frr (Ribosome-recycling factor), Staphylococcus aureus [Q2FZ21]

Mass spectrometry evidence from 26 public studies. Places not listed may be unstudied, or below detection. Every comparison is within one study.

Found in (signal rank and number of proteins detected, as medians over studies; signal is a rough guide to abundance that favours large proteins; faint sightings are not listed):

• cultured cells [rank 120 of 1300 (21 studies, middle half 82 to 200)]

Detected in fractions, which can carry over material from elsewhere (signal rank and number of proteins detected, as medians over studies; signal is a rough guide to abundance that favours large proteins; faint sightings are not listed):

• cultured cells, culture medium [rank 120 of 590 (3 studies, 74 to 140)]
• cultured cells, cell surface [rank 120 of 560 (3 studies, 68 to 180)]
• cultured cells, cytoplasm [rank 140 of 730 (1 study)]

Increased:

• Staphylococcus aureus NCTC8325 cultures in Mueller-Hinton broth; stationary phase vs exponential phase: 2.1× (n=4)

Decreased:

• S. aureus Newman cultured in TSB; crizotinib (0.5x MIC, 1 h) vs untreated: 1.9× (n=3)
• ciprofloxacin-resistant Staphylococcus aureus (strain NCTC 8325 background); A549 cell infection environment vs TSB medium: 2.3× (n=3)
• ciprofloxacin-sensitive Staphylococcus aureus (strain NCTC 8325 background); A549 cell infection environment vs TSB medium: 2.3× (n=3)
• Staphylococcus aureus USA300 JE2 cultures in BHI broth; cefazolin (16 µg/mL) vs untreated: 1.8× (n=3)
• Staphylococcus aureus JE2 (MRSA) cultures grown on agar; growth on bovine serum vs growth on BHI: 3.3× (n=5)
• Staphylococcus aureus JE2 (MRSA) cultures grown on agar; growth in milk vs growth on BHI: 14× (n=5)
• Staphylococcus aureus JE2 (MRSA) cultures grown on agar; growth in milk vs growth on bovine serum: 3.9× (n=5)